# Sus scrofa CLPP – ATP-dependent Clp protease proteolytic subunit

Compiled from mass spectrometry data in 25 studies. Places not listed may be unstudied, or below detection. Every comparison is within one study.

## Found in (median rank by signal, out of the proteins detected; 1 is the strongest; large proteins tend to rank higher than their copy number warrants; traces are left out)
  anterior pituitary cells: #630 of 6400 (1 study)
  duodenum: #580 of 3500 (1 study)
  heart left ventricle: #670 of 3500 (1 study)
  sperm: #470 of 1700 (1 study)
  pancreatic ductal organoids: #1300 of 8300 (1 study)
  sperm: #580 of 1500 (2 studies, 560 to 600)
  skeletal muscle: #840 of 3000 (1 study)
  ileum: #1000 of 3300 (1 study)
  jejunum: #1100 of 3500 (1 study)
  peripheral blood mononuclear cells: #970 of 2800 (1 study)
  stomach pylorus: #1000 of 3000 (1 study)
  pancreas: #1700 of 6500 (2 studies, 1500 to 1800)
  IPEC-J2 cells (Sus scrofa with Salmonella enterica): #960 of 2100 (1 study)
  heart: #830 of 1400 (1 study)
  distal colon: #1300 of 3200 (1 study)
  caudate nucleus: #1800 of 5100 (1 study)
  cecum: #1500 of 3500 (1 study)
  IPEC-J2 cells: #1200 of 2000 (1 study)
  endometrium: #2000 of 5100 (1 study)
  liver: #2200 of 5600 (1 study)
  granulosa cells: #1800 of 3700 (2 studies, 700 to 2800)
  heart: #1400 of 2400 (1 study)
  fermented sausage (Sus scrofa with Lactococcus lactis): #1300 of 1900 (1 study)
  pituitary gland: #2400 of 6400 (1 study)
  cerebral cortex: #2100 of 4600 (1 study)
  longissimus dorsi muscle: #2300 of 5100 (1 study)
  lung: #2500 of 6100 (1 study)
  proximal colon: #2000 of 3500 (1 study)
  kidney: #2000 of 3300 (1 study)
  lung: #2500 of 4600 (1 study)

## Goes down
  6 months vs 0 months old, large-body Lijiang pigs — longissimus dorsi muscle of large-body Lijiang pigs — 2.3-fold (n=3)
  6 months vs 0 months old, small-body Lijiang pigs — longissimus dorsi muscle of small-body Lijiang pigs — 2.7-fold (n=3)